LOC100781302 (ERBB-3 BINDING PROTEIN 1), Glycine max [C6TCX5]

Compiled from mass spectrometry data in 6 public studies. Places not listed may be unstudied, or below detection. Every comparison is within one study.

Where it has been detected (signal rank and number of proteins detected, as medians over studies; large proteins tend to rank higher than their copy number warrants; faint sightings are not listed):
  radicle; #190 of 3100 (1 study)
  alternative protein food; #460 of 4300 (1 study)
  leaf; #820 of 4500 (2 studies, 500 to 1100)
  seed; #1400 of 3500 (1 study)
  root; #3200 of 5500 (1 study)

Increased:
  flooding (2 days) vs non-flooded, in wild type — roots including hypocotyl of 4-day-old soybean seedlings, cultivar Enrei — 1.6-fold (n=3)